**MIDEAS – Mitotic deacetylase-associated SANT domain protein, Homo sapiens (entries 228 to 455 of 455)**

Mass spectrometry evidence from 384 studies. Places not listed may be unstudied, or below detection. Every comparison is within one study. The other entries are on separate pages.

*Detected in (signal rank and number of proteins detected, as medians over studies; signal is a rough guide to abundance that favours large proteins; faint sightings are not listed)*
* MM6 cells | #4100 of 5900 (1 study)
* cholangiocytes | #4600 of 7500 (1 study)
* NB1 cells | #4900 of 8300 (2 studies, 4200 to 5600)
* esophagus | #4200 of 6000 (1 study)
* MOLM-13 cells | #4700 of 7600 (2 studies, 3700 to 5700)
* A549-hACE2 cells | #4400 of 6700 (1 study)
* A549-hACE2 cells (Homo sapiens with Severe acute respiratory syndrome coronavirus 2) | #4400 of 6700 (1 study)
* U1 cells (Homo sapiens with Human immunodeficiency virus 1) | #4300 of 6400 (1 study)
* Hep3B2.1-7 cells | #4400 of 6600 (1 study)
* HT-29 cells | #5200 of 9100 (3 studies, 3300 to 5700)
* embryoid bodies | #5200 of 8900 (1 study)
* fibroblasts (Homo sapiens with Human betaherpesvirus 5) | #4600 of 6900 (1 study)
* WM239A cells | #4700 of 7200 (1 study)
* HEK293 cells | #5100 of 8500 (8 studies, middle half 4500 to 5500)
* HEK293T cells | #5000 of 8100 (8 studies, middle half 3800 to 5700)
* Caco-2 cells (Homo sapiens with Severe acute respiratory syndrome coronavirus 2) | #4800 of 7400 (1 study)
* iPSC-derived endothelial cells | #4600 of 6700 (1 study)
* LNCaP cells | #4900 of 7600 (2 studies, 4300 to 5600)
* MelJuSo cells | #4600 of 6700 (1 study)
* foreskin fibroblasts | #4800 of 7200 (1 study)
* iPSC-derived neuronal cells | #5000 of 7600 (1 study)
* valve interstitial cells | #5000 of 7600 (1 study)
* glioblastoma cells | #5400 of 8700 (2 studies, 4100 to 6700)
* GAMG cells | #5000 of 7400 (1 study)
* placenta barrier model | #5000 of 7200 (1 study)
* colorectal tumor | #5900 of 10000 (1 study)
* melanoma cells | #5100 of 7400 (1 study)
* Huh7 cells (Homo sapiens with Severe acute respiratory syndrome coronavirus 2) | #5200 of 7600 (1 study)
* LS180 cells | #6300 of 11000 (1 study)
* hTERT RPE-1 cells | #5300 of 7800 (2 studies, 4900 to 5800)
* embryonic stem cells | #5900 of 9200 (2 studies, 5800 to 6000)
* HepG2 cells | #5600 of 8200 (5 studies, 3200 to 6300)
* HEK293 Flp-In cells | #5800 of 8400 (1 study)
* head and neck squamous cell carcinoma tumor | #6400 of 9200 (1 study)

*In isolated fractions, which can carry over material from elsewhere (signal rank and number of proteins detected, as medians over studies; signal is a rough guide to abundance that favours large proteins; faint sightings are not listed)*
* KBM-7 cells, chromatin | #680 of 3200 (1 study)
* HEK293 cells, chromatin | #1200 of 4500 (1 study)

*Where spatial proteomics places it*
* nucleus | U2OS cells, HEK293 cells, iNeurons
* chromatin | U2OS cells, A549 cells

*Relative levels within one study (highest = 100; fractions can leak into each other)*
* MCF7 cells 100, SK-BR-3 cells 91, LCC2 cells 81, HCC70 cells 72, down to HCC1187 cells 41
* MCF7 cells 100, HCC1419 cells 76, MDA-MB-157 cells 73, HCC1143 cells 71, down to CAL-51 cells 52
* SUM185PE cells 100, MDA-MB-453 cells 51, BT-549 cells 47, HCC1937 cells 46, down to MDA-MB-468 cells 35
* HT-29 cells 100, RKO cells 85, induced pluripotent stem cells 54
* ME-1 cells 100, Kasumi-1 cells 84, KG-1a cells 78, SET-2 cells 64, down to U-937 cells 15
* HUVEC 100, iPSC-derived endothelial cells 42, induced pluripotent stem cells 13
* CAL-33 cells 100, Jurkat cells 57, SK-N-AS cells 38, HEK293T cells 28
* U2OS cells 100, HCT116 cells 53, RPE1 cells 53, HEK293T cells 41
* NCI-H2030 cells 100, MCF7 cells 94, NCI-H1975 cells 89, A431 cells 85, down to K562 cells 33
* SW1990 cells 100, PANC-1 cells 71, AsPC-1 cells 60, Panc 10.05 cells 57, down to MIA PaCa-2 cells 20
* fractions of neural stem cells: nucleus 100, whole 19, cytosol 13

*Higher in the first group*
* NS1 G184R vs NS1 G184 virus (dsRNA-binding mutant, F103/M106 background), in human A549 cells: 3.1-fold (n=6)
* embryoid bodies vs iPSCs, in embryoid bodies differentiated from human hi12 iPSCs vs human hi12 induced pluripotent stem cells: 2.3-fold (n=3)
* embryoid body differentiation vs undifferentiated stem cells, in embryoid bodies differentiated from human H9 embryonic stem cells vs human H9 embryonic stem cells: 1.5-fold (n=3)
* embryoid body differentiation vs undifferentiated stem cells, in embryoid bodies differentiated from human HS980 embryonic stem cells vs human HS980 embryonic stem cells: 1.4-fold (n=3)
* neoplastic parenchyma vs histologically healthy acinar parenchyma, in microdissected parenchymal regions of pancreas from pancreatic ductal adenocarcinoma patients: 3-fold (n=9)
* chronic heat stress 39 °C for 1 day vs 37 °C, wild type, in human HEK293T cells: 1.9-fold (n=3)
* ATP5PD knockout vs wild type, in human HEK293T cells: 1.6-fold (n=3)
* induced hepatocytes vs iPSCs, both control, in induced hepatocytes differentiated from human iPSCs in culture vs human induced pluripotent stem cells: 3-fold (n=5)
* day 8 vs day 0 of neuronal differentiation, in H9 human embryonic stem cells differentiating into induced neurons by NGN2 induction: 1.4-fold (n=2)
* day 17 of differentiation vs day 0, in human induced pluripotent stem cells differentiated into keratinocytes in culture: 1.6-fold (n=5)
* day 3 of neuronal differentiation vs undifferentiated iPSCs, in human KOLF2.1J iPSCs differentiated into neurons in culture: 1.8-fold (n=5)
* day 4 of differentiation vs day 0 iPSCs, in human Ff-I01 iPSCs differentiated into hepatocyte-like cells in 2D culture: 1.7-fold (n=2)
* day 7 of differentiation vs day 0 iPSCs, in human Ff-I01 iPSCs differentiated into hepatocyte-like cells in 2D culture: 2.7-fold (n=3)
* day 9 of differentiation vs day 0 iPSCs, in human Ff-I01 iPSCs differentiated into hepatocyte-like cells in 2D culture: 2.5-fold (n=3)
* day 11 of differentiation vs day 0 iPSCs, in human Ff-I01 iPSCs differentiated into hepatocyte-like cells in 2D culture: 3.6-fold (n=3); this study has 3 more such comparisons
* differentiation day 1 (24 h) vs proliferating myoblasts (day -1), in immortalized human KM155C25 skeletal muscle satellite cells: 1.6-fold (n=3)
* differentiation day 2 (48 h) vs proliferating myoblasts (day -1), in immortalized human KM155C25 skeletal muscle satellite cells: 1.8-fold (n=3)
* differentiation day 3 (72 h) vs proliferating myoblasts (day -1), in immortalized human KM155C25 skeletal muscle satellite cells: 1.6-fold (n=3)
* differentiation day 4 (96 h) vs proliferating myoblasts (day -1), in immortalized human KM155C25 skeletal muscle satellite cells: 1.4-fold (n=3)
* IFN-γ (24 h) vs no IFN-γ, both with negative control siRNA, in human NCI-H1944 lung adenocarcinoma cells: 1.4-fold (n=3)
* IFN-γ (24 h) vs no IFN-γ, both with PTP4A1 siRNA, in human NCI-H1944 lung adenocarcinoma cells: 1.6-fold (n=3)
* IFN-γ (48 h) vs no IFN-γ, both with PTP4A1 siRNA, in human NCI-H1944 lung adenocarcinoma cells: 1.4-fold (n=3)
* radioresistant OE33R vs parental radiosensitive OE33P, in human OE33 oesophageal adenocarcinoma cells: 1.5-fold (n=4)
* STAU1 knockdown vs control, in human RD embryonal rhabdomyosarcoma cells: 1.8-fold (n=3)
* retinoic acid in 3% FBS for 6 days vs undifferentiated, in human SH-SY5Y neuroblastoma cells: 2.1-fold (n=3)

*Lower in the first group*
* PeS-9 (4 µM, 48 h) vs DMSO vehicle, in human 22Rv1 prostate cancer cells: 1.6-fold (n=3)
* 22Rv1 prostate cancer cells vs benign RWPE-1 cells, both in MEM, in human 22Rv1 prostate cancer cells vs human RWPE-1 benign prostate epithelial cells: 2.2-fold (n=3)
* CR-1-31-B (10 nM, 36 h) vs DMSO, in human A375 melanoma cells: 1.6-fold (n=4)
* CR-1-31-B (10 nM, 36 h) vs DMSO, in BRAF-inhibitor-resistant human A375R melanoma cells selected with PLX4032: 1.6-fold (n=4)
* EBV infection (2 days) vs uninfected, in primary B cells isolated from human peripheral blood and cultured: 1.7-fold (n=3)
* EBV infection (4 days) vs uninfected, in primary B cells isolated from human peripheral blood and cultured: 1.9-fold (n=3)
* EBV infection (7 days) vs uninfected, in primary B cells isolated from human peripheral blood and cultured: 1.6-fold (n=3)
* EBV infection (14 days) vs uninfected, in primary B cells isolated from human peripheral blood and cultured: 1.4-fold (n=3)
* EBV infection (28 days) vs uninfected, in primary B cells isolated from human peripheral blood and cultured: 1.4-fold (n=3)
* tazemetostat vs DMSO, wild-type HIV-1 infection, in human CD4+ T cells infected in vitro with wild-type HIV-1: 1.5-fold (n=6)
* menadione vs untreated, in human DU145 prostate cancer cells: 1.9-fold (n=4)
* miR-34a vs negative control siRNA, in human HEK293T cells: 1.4-fold (n=5)
* abasic-modified miR-34a vs negative control siRNA, in human HEK293T cells: 1.4-fold (n=5)
* MG132 vs DMSO in complete medium, in human HEK293T cells: 1.6-fold (n=4)
* narciclasine (24 h) vs DMSO, in human HMC3 microglial cells: 1.5-fold (n=3)
* Inflachromene (5 days) vs untreated, in proliferative early-passage human IMR90 lung fibroblasts: 1.8-fold (n=3)
* day 1 vs day 0 of neuronal differentiation, in H9 human embryonic stem cells differentiating into induced neurons by NGN2 induction: 2-fold (n=2)
* day 2 vs day 0 of neuronal differentiation, in H9 human embryonic stem cells differentiating into induced neurons by NGN2 induction: 2-fold (n=2)
* day 4 vs day 0 of neuronal differentiation, in H9 human embryonic stem cells differentiating into induced neurons by NGN2 induction: 2.3-fold (n=2)
* day 6 vs day 0 of neuronal differentiation, in H9 human embryonic stem cells differentiating into induced neurons by NGN2 induction: 3.1-fold (n=2)
* day 12 vs day 0 of neuronal differentiation, in H9 human embryonic stem cells differentiating into induced neurons by NGN2 induction: 2-fold (n=2)
* day 7 of neuronal induction vs undifferentiated iPSCs, in human iPSC-derived cells carrying doxycycline-inducible NGN2, cultured feeder-free: quantified only in iPSC (n=3)
* day 14 of neuronal induction vs undifferentiated iPSCs, in human iPSC-derived cells carrying doxycycline-inducible NGN2, cultured feeder-free: quantified only in iPSC (n=3)
* lesional psoriasis skin vs healthy control skin, in laser-microdissected inner epidermis (excluding stratum corneum) of human skin biopsies: 1.6-fold (n=8)
* day 10 of neuronal differentiation vs undifferentiated iPSCs, in human KOLF2.1J iPSCs differentiated into neurons in culture: 1.8-fold (n=5)
* day 14 of neuronal differentiation vs undifferentiated iPSCs, in human KOLF2.1J iPSCs differentiated into neurons in culture: 2-fold (n=5)
* day 21 of neuronal differentiation vs undifferentiated iPSCs, in human KOLF2.1J iPSCs differentiated into neurons in culture: 2.3-fold (n=5)
* day 28 of neuronal differentiation vs undifferentiated iPSCs, in human KOLF2.1J iPSCs differentiated into neurons in culture: 1.7-fold (n=5)
* PUM2 siRNA vs non-targeting siRNA, in human KGN granulosa tumor cells: 1.9-fold (n=3)
* LNCaP prostate cancer cells vs benign RWPE-1 cells, both in MEM, in human LNCaP prostate cancer cells vs human RWPE-1 benign prostate epithelial cells: 1.9-fold (n=3)
* classical Hodgkin lymphoma cells vs small lymphocytic lymphoma cells, in laser-microdissected cells from FFPE lymph node tissue of a patient with composite lymphoma: 2.1-fold (n=4, technical repeats)
* palbociclib (7 days) vs DMSO, in serum-containing medium, in human MDA-MB-231 breast cancer cells: 1.3-fold (n=2)
* palbociclib (7 days) vs DMSO, serum-free medium for the last 24 h, in human MDA-MB-231 breast cancer cells: 1.5-fold (n=3)
* DOT1L inhibitor plus EZH2 inhibitor vs DMSO, in human OCI-Ly8 diffuse large B cell lymphoma cells: 1.7-fold (n=4)
* BCL2 inhibitor (72 h) vs DMSO, in human high-grade serous ovarian cancer cells: quantified only in DMSO (n=3)
* JWJ-01-306 (5 days) vs DMSO, in human pancreatic ductal adenocarcinoma cells: 1.6-fold (n=3)
* day 8 vs day 0 of neuronal induction, 2D culture, in human ReNcell neural stem cells differentiated into neurons: 1.3-fold (n=2)
* palbociclib alone (enlarged) vs palbociclib plus Torin1 for 6 days, in human RPE1 cells arrested in G1 with palbociclib: 1.8-fold (n=3)
* 10-fold excess cysteine vs complete medium (24 h), in human SKBR3 cells: 1.5-fold (n=3)
* 2 days after wounding vs 1 day after wounding, in full-thickness skin biopsies from leg wounds of healthy older adults: 2.3-fold (n=14)
* 7 days after wounding vs 1 day after wounding, in full-thickness skin biopsies from leg wounds of healthy older adults: 2.3-fold (n=14)
* aging vs control, in human WI-38 fibroblast cells: 1.9-fold

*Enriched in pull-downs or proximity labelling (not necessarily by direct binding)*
* BRD9-TurboID vs mCherry-TurboID control, in streptavidin pull-downs of biotinylated proteins from human A549 cells expressing BRD9-TurboID vs streptavidin pull-downs of biotinylated proteins from human A549 cells expressing mCherry-TurboID: 7.5-fold (n=3)
* anti-SND1 pull-down vs IgG, uninfected cells, in co-immunoprecipitations from human A549-ACE2 cells: 2.2-fold (n=2)
* anti-SND1 pull-down vs IgG, SARS-CoV-2 infected cells, in co-immunoprecipitations from human A549-ACE2 cells: 2.9-fold (n=2)
* PU.1-BirA vs NLS-BirA, in BirA fusion streptavidin pull-downs from human CTV-1 cells: 4.4-fold (n=3)
* PU.1 ΔQ-BirA vs NLS-BirA, in BirA fusion streptavidin pull-downs from human CTV-1 cells: 3.6-fold (n=3)
* guanidine-extracted ECM-enriched fraction vs tissue lysis buffer soluble fraction, in engineered vascular tissues (fibrin-based 3D hydrogels) from primary human aortic smooth muscle cells, deglycosylated: 5.4-fold (n=7)
* EZH1 pull-down vs IgG control, quiescent cells, in anti-EZH1 pull-downs from human fibroblasts vs anti-IgG pull-downs from human fibroblasts: quantified only in Quiescent EZH1 (n=3)
* RING1B pull-down vs IgG control, cycling cells, in anti-RING1B pull-downs from human fibroblasts vs anti-IgG pull-downs from human fibroblasts: quantified only in Cycling RING1B (n=3)
* RING1B pull-down vs IgG control, quiescent cells, in anti-RING1B pull-downs from human fibroblasts vs anti-IgG pull-downs from human fibroblasts: quantified only in Quiescent RING1B (n=3)
* BirA*-GR pull-down vs BirA* alone, both with dexamethasone, in BioID streptavidin pull-downs of BirA*-GR from human Flp-In T-REx 293 cells vs streptavidin pull-downs of BirA* control from human Flp-In T-REx 293 cells: 890-fold (n=2)
* TurboID-PARP7 pull-down vs parental cells without TurboID, in streptavidin pull-downs of biotinylated proteins from human HAP1 cells: quantified only in TurboID-PARP7 (n=3)
* HDAC1-FLAG pull-down vs control pull-down, in anti-FLAG pull-downs from human HAP1 cells: 1600-fold (n=3)
* HDAC1-BirA* pull-down vs BirA*-NLS, in streptavidin pull-downs from human HEK293T cells transiently expressing BirA* fusion proteins: 4.6-fold (n=3)
* N-terminal BirA-PAX3-FOXO1 proximity labelling vs BirA alone, in streptavidin pull-downs of biotinylated proteins from human HEK293T cells: 27-fold (n=4)
* C-terminal BirA-PAX3-FOXO1 proximity labelling vs BirA alone, in streptavidin pull-downs of biotinylated proteins from human HEK293T cells: 28-fold (n=4)
* BioID-Myc-EYA4 pull-down vs BioID-Myc alone, in streptavidin pull-downs of biotinylated proteins from human HEK293T cells expressing BioID-Myc constructs: 4.5-fold (n=4)
* TRMT112-BirA* pull-down vs BirA* alone, in BioID streptavidin pull-downs from human HEK293T cells: 3.8-fold (n=5)
* TRMT112-BirA* pull-down vs eGFP-BirA*, in BioID streptavidin pull-downs from human HEK293T cells: quantified only in TRMT112 WT (n=5)
* MAFG miniTurbo pull-down (DMSO) vs NLS-miniTurbo control, in streptavidin pull-downs of biotinylated proteins from human HEK293T cells expressing miniTurbo fusions: quantified only in MAFG DMSO (n=2)
* MYB ChIP vs IgG ChIP, both dTAG-treated, in ChIP pull-downs of crosslinked chromatin from human Jurkat cells: quantified only in dTAG MYB (n=4)
* wild-type consensus motif bait vs mutated consensus motif bait, in DNA-bait pull-downs from extracts of human acute leukemia cells: 40-fold (n=4)
* FOXA1-BioID vs GFP-BioID, in streptavidin pull-downs of BioID fusions from human LNCaP cells: 7-fold (n=3)
* H3K9me3-targeted ProtA-Turbo vs IgG-targeted control, in streptavidin pull-downs after antibody-targeted ProtA-Turbo biotinylation in human MCF7 cells: 4.9-fold (n=3)
* myc-BioID2-MAF short isoform pull-down vs myc-BioID2 alone, in streptavidin pull-downs of biotinylated proteins from human MCF7 cells: 4.2-fold (n=2)
* ERα-Flag BAR without doxycycline vs with doxycycline (ERα-Flag silenced), in anti-Flag BAR pull-downs from human MCF7-Tet-Off cells with inducible ERα-Flag: 6.9-fold (n=3)
* TRIM24 pull-down vs IgG, in RIME pull-downs from human MCF-7 cells: quantified only in MCF-7 TRIM24 (n=4)
* ERα pull-down vs IgG, both dTRIM24-treated, in RIME pull-downs from human MCF-7 cells: quantified only in ER dTRIM24 (n=4)
* anti-ER pull-down vs rabbit IgG, both DMSO-treated, in RIME pull-downs from human MCF7 cells: quantified only in ER DMSO (n=4)
* anti-ER pull-down vs rabbit IgG, both Nutlin-treated, in RIME pull-downs from human MCF7 cells: quantified only in ER Nutlin (n=4)
* IFNAR2-TurboID vs Lyn11-GFP-TurboID, no IFN-α2, in streptavidin pull-downs of biotinylated proteins from human MRC-5/hTERT lung fibroblasts expressing TurboID fusions: quantified only in IFNAR2 0 min (n=3)
* IRF9-TurboID vs TurboID-GFP, both with IFN-α2 for 20 min, in streptavidin pull-downs of biotinylated proteins from human MRC-5/hTERT lung fibroblasts expressing TurboID fusions: quantified only in IRF9 20 min (n=3)
* IRF9-TurboID vs TurboID-GFP, both with IFN-α2 for 120 min, in streptavidin pull-downs of biotinylated proteins from human MRC-5/hTERT lung fibroblasts expressing TurboID fusions: quantified only in IRF9 120 min (n=3)
* EVI1 IP vs IgG IP, in 4x PLASS control cells, in anti-EVI1 immunoprecipitates from nuclear lysates of human MUTZ3 cells vs IgG control immunoprecipitates from nuclear lysates of human MUTZ3 cells: quantified only in EVI1 IP PLASS (n=3)
* C/EBPα p42-BirA vs BirA alone, in neutravidin pull-downs of biotinylated proteins from human NB4 cells expressing BirA ligase: 15-fold (n=8)
* C/EBPα p30-BirA vs BirA alone, in neutravidin pull-downs of biotinylated proteins from human NB4 cells expressing BirA ligase: 6.9-fold (n=4)
* FOXA1-BioID vs GFP-BioID, in streptavidin pull-downs of BioID fusions from human NCI-H660 cells: quantified only in FOXA1 bait (n=3)
* FOXA2-BioID vs GFP-BioID, in streptavidin pull-downs of BioID fusions from human NCI-H660 cells: quantified only in FOXA2 bait (n=3)
* EZH2 ProtA-TurboID vs IgG control, after DMSO, in human NCI-H69 small cell lung cancer cells: 2.1-fold (n=3)
* BCOR pull-down vs IgG control, in anti-BCOR and control IgG immunoprecipitates from low-passage human retinoblastoma cell lines: quantified only in BCOR pulldown (n=3)
* FOSL1 pull-down vs control IgG, in anti-FOSL1 immunoprecipitates from in vitro differentiated human Th17 cells derived from umbilical cord blood naive CD4+ T cells: quantified only in FOSL1 IP (n=3)
* myc-BirA*-TLE1 proximity labelling vs myc-BirA* alone, in streptavidin pull-downs from human U2OS cells expressing myc-BirA* constructs: 17-fold (n=2)
* myc-BirA*-TLE3 proximity labelling vs myc-BirA* alone, in streptavidin pull-downs from human U2OS cells expressing myc-BirA* constructs: 22-fold (n=2)
* TurboID-Δ133p53α pull-down vs TurboID alone, in streptavidin pull-downs from human U2OS Flp-In T-REx cells expressing TurboID fusions, induced with tetracycline for 24 h: 3.1-fold (n=3)
* TurboID-Δ133p53β pull-down vs TurboID alone, in streptavidin pull-downs from human U2OS Flp-In T-REx cells expressing TurboID fusions, induced with tetracycline for 24 h: 2.5-fold (n=3)
* MCL1 pull-down vs control IgG, in HUWE1 siRNA cells, in immunoprecipitates from human U2OS cells: quantified only in MCL1 IP, HUWE1 knockdown (n=3)
* H3K9me3-targeted ProtA-Turbo vs IgG-targeted control, in streptavidin pull-downs after antibody-targeted ProtA-Turbo biotinylation in human U937 cells: 2.9-fold (n=3)
* SUMO2/3 pull-down vs IgG control pull-down, vehicle-treated, in RIME chromatin pull-downs from human VCaP cells: quantified only in SUMO DMSO vehicle (n=3)
* AR pull-down vs normal rabbit serum control pull-down, both with DHT for 2 h, in RIME chromatin pull-downs from human VCaP cells: quantified only in AR DMSO DHT (n=3)

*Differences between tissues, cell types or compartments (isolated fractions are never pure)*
* FOXJ1-positive vs FOXJ1-negative epithelium, in laser-microdissected epithelial cells from human fallopian tube lesions and high-grade serous carcinoma: 1.5-fold lower (n=25)
* nuclear fraction vs cytoplasmic fraction, in Homo sapiens HEK293F cells: quantified only in nucleus input (n=4)
* HT-29 cells vs iPSCs, in Homo sapiens: 1.9-fold higher (n=3)
* HUVECs vs iPSCs, in Homo sapiens: 6.2-fold higher (n=3)
* nucleus vs whole cell input, in human neural stem cells: 4.8-fold higher (n=4)
* nucleus vs cytosol, in human neural stem cells: 5.8-fold higher (n=4)
* RKO cells vs iPSCs, in Homo sapiens: 1.6-fold higher (n=3)

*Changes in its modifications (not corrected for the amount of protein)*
* S148 phosphorylation (Q6PJG2): 10% serum (10 min) vs untreated, in human cardiac myocytes (HCM) in culture: 3.5-fold higher (n=4)
* S148 phosphorylation (Q6PJG2): 10% serum (10 min) vs untreated, in human HaCaT cells: 2.2-fold higher (n=4)
* S148 phosphorylation (Q6PJG2): 10% serum (10 min) vs untreated, in human ML-1 cells: 5.2-fold higher (n=4)
* S461 phosphorylation (Q6PJG2): 10% serum (10 min) vs untreated, in human BT-474 cells: 1.6-fold higher (n=4)
* S461 phosphorylation (Q6PJG2): 10% serum (10 min) vs untreated, in human cardiac myocytes (HCM) in culture: 1.5-fold higher (n=4)
* S461 phosphorylation (Q6PJG2): 10% serum (10 min) vs untreated, in human HaCaT cells: 2.4-fold higher (n=4)
* S461 phosphorylation (Q6PJG2): activation for 18 h vs unstimulated, in human Jurkat T cells: 1.6-fold lower (n=3)
* S461 phosphorylation (Q6PJG2): FGF4 (1 h) vs untreated, in human MCF-7 breast cancer cells: 2.3-fold higher (n=3)
* S461 phosphorylation (Q6PJG2): 500 nM HSND80 (24 h) vs DMSO, in human MDA-MB-231 breast cancer cells: 1.7-fold higher (n=4)
* S461 phosphorylation (Q6PJG2): 2 µM rosiglitazone vs solvent control, in differentiated human SGBS adipocytes at day 12: 1.8-fold lower (n=4)
* S520 phosphorylation (Q6PJG2): 10% serum (10 min) vs untreated, in human cardiac myocytes (HCM) in culture: 17-fold higher (n=4)
* S572 phosphorylation (Q6PJG2): 30 min anti-IgM stimulation vs unstimulated, both with DMSO solvent, in human BL-2 Burkitt lymphoma cells: 2-fold higher (n=2)
* S636 phosphorylation (Q6PJG2): 10% serum (10 min) vs untreated, in human BT-474 cells: 3.1-fold higher (n=4)
* S636 phosphorylation (Q6PJG2): 10% serum (10 min) vs untreated, in human DLD-1 cells: 1.8-fold higher (n=4)
* S636 phosphorylation (Q6PJG2): MRTX1257 (24 h) vs DMSO, in human NCI-H358 lung cancer cells: 1.3-fold lower (n=4)
* S636 phosphorylation (Q6PJG2): differentiated adipocytes (solvent) vs preadipocytes, in differentiated human SGBS adipocytes at day 12 vs human SGBS preadipocytes: 3.4-fold higher (n=4)
* S648 phosphorylation (Q6PJG2): 10% serum (10 min) vs untreated, in human HaCaT cells: 15-fold higher (n=4)
* S661 phosphorylation (Q6PJG2): 10% serum (10 min) vs untreated, in human BT-474 cells: 7.8-fold higher (n=4)
* S661 phosphorylation (Q6PJG2): 10% serum (10 min) vs untreated, in human cardiac myocytes (HCM) in culture: 3.4-fold higher (n=4)
* S661 phosphorylation (Q6PJG2): 10% serum (10 min) vs untreated, in human DLD-1 cells: 5-fold higher (n=4)
* S661 phosphorylation (Q6PJG2): 10% serum (10 min) vs untreated, in human HaCaT cells: 9.8-fold higher (n=4)
* S661 phosphorylation (Q6PJG2): 10% serum (10 min) vs untreated, in human ML-1 cells: 3.1-fold higher (n=4)
* S661 phosphorylation (Q6PJG2): additional 10% serum (10 min) vs untreated, in human SU-DHL-4 cells: 1.6-fold higher (n=4)
* S661 phosphorylation (Q6PJG2): trametinib (1 µM, 2 h) vs DMSO, in human WM239a melanoma cells stably expressing BRAF V600E: 4.4-fold lower (n=4)
* S700 phosphorylation (Q6PJG2): 10% serum (10 min) vs untreated, in human BT-474 cells: 2.4-fold higher (n=4)
* S700 phosphorylation (Q6PJG2): 10% serum (10 min) vs untreated, in human cardiac myocytes (HCM) in culture: 1.8-fold lower (n=4)
* S700 and/or T704 phosphorylation (Q6PJG2): cisplatin for 24 h vs untreated, V5 control cells, in human OVCAR5 ovarian cancer cells: 3-fold higher (n=4)
* S700 and/or T704 phosphorylation (Q6PJG2): cisplatin for 24 h vs untreated, V5-CT45 cells, in human OVCAR5 ovarian cancer cells: 3.5-fold higher (n=4)
* S894 phosphorylation (Q6PJG2): additional 10% serum (10 min) vs untreated, in human SU-DHL-4 cells: 28-fold higher (n=4)
* S923 phosphorylation (Q6PJG2): CT45 siRNA vs control siRNA, untreated, in human 59M ovarian cancer cells: 1.7-fold lower (n=4)
* S923 phosphorylation (Q6PJG2): DYRK1B-SFB overexpression (doxycycline, 36 h) vs DYRK1B control line, in human RPE1 epithelial cells: 2.3-fold higher (n=2)
* S923 phosphorylation (Q6PJG2): LB-100 (4 µM, 12 h) vs untreated, in human SW-480 colorectal adenocarcinoma cells: 1.8-fold lower (n=4)
* S996 phosphorylation (Q6PJG2): 10% serum (10 min) vs untreated, in human DLD-1 cells: 28-fold lower (n=4)
* S996 phosphorylation (Q6PJG2): MRTX1257 (24 h) vs DMSO, in human NCI-H358 lung cancer cells: 2.3-fold lower (n=4)
* S996 phosphorylation (Q6PJG2): monkeypox virus infection (24 h) vs mock, in human foreskin fibroblast HFF-1 cells: quantified only in MPXV 24 h (n=5)
* S996 phosphorylation (Q6PJG2): MRTX1257 (24 h) vs DMSO, in human MIA PaCa-2 pancreatic cancer cells: 1.9-fold lower (n=4)
* S996 phosphorylation (Q6PJG2): okadaic acid vs untreated, in human retinal pigment epithelial cells: 1.4-fold higher (n=3)
* S996 phosphorylation (Q6PJG2): lipid-tethered Siglec-9 glycopolypeptide vs vehicle, both with LPS for 5 min, in CMAS knockout THP-1 macrophages stimulated with LPS: 1.6-fold higher (n=3)
* T628 phosphorylation (Q6PJG2): overnight delay vs direct processing, both snap-frozen, in mononuclear cells from acute myeloid leukemia patient blood, snap-frozen: 2.4-fold higher (n=2)
* T628 phosphorylation (Q6PJG2): 10% serum (10 min) vs untreated, in human ML-1 cells: 6.3-fold higher (n=4)
* T655 phosphorylation (Q6PJG2): 10% serum (10 min) vs untreated, in human BT-474 cells: 8.2-fold higher (n=4)
* T655 phosphorylation (Q6PJG2): 10% serum (10 min) vs untreated, in human cardiac myocytes (HCM) in culture: 3.4-fold higher (n=4)
* T655 phosphorylation (Q6PJG2): 10% serum (10 min) vs untreated, in human DLD-1 cells: 5-fold higher (n=4)
* T655 phosphorylation (Q6PJG2): 10% serum (10 min) vs untreated, in human HaCaT cells: 9.8-fold higher (n=4)
* T655 phosphorylation (Q6PJG2): 10% serum (10 min) vs untreated, in human ML-1 cells: 3.4-fold higher (n=4)
* T655 phosphorylation (Q6PJG2): additional 10% serum (10 min) vs untreated, in human SU-DHL-4 cells: 1.6-fold higher (n=4)
* T687 phosphorylation (Q6PJG2): 10% serum (10 min) vs untreated, in human DLD-1 cells: 2.1-fold higher (n=4)
* T687 phosphorylation (Q6PJG2): 10% serum (10 min) vs untreated, in human HaCaT cells: 4-fold higher (n=4)
* T698 phosphorylation (Q6PJG2): 10% serum (10 min) vs untreated, in human HaCaT cells: 160-fold higher (n=4)
* T704 phosphorylation (Q6PJG2): 10% serum (10 min) vs untreated, in human cardiac myocytes (HCM) in culture: 2.1-fold lower (n=4)
* T704 phosphorylation (Q6PJG2): 10% serum (10 min) vs untreated, in human MIA PaCa-2 cells: 9-fold lower (n=4)
* T715 phosphorylation (Q6PJG2): 10% serum (10 min) vs untreated, in human cardiac myocytes (HCM) in culture: 24-fold lower (n=4)
* T715 phosphorylation (Q6PJG2): 10% serum (10 min) vs untreated, in human DLD-1 cells: 1.5-fold lower (n=4)
* T715 phosphorylation (Q6PJG2): 10% serum (10 min) vs untreated, in human ML-1 cells: 2.2-fold lower (n=4)
* T715 phosphorylation (Q6PJG2): cisplatin for 24 h vs untreated, V5 control cells, in human OVCAR5 ovarian cancer cells: 3-fold higher (n=4)
* T715 phosphorylation (Q6PJG2): cisplatin for 24 h vs untreated, V5-CT45 cells, in human OVCAR5 ovarian cancer cells: 3.1-fold higher (n=4)
* Y624 tyrosine phosphorylation (Q6PJG2): CSK inhibitor (15 min) vs DMSO, in human DOHH2 B-cell lymphoma cells: 2.1-fold lower (n=3)